Title: XP_003134748.1 filamin-C isoform X6 in Sus scrofa

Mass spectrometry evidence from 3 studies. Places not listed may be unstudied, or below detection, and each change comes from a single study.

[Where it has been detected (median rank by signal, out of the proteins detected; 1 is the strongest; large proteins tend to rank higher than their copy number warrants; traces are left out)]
- skeletal muscle (thigh); rank 24 of 1700 (1 study)
- skeletal muscle (upper arm); rank 24 of 1600 (1 study)
- heart; rank 30 of 1300 (2 studies, 30 to 31)
- muscle satellite cells; rank 300 of 2700 (1 study)

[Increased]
- satellite cells isolated from skeletal muscle of 3-day-old pigs and expanded in culture; differentiated vs proliferating, DMD: 1.9x (n=4)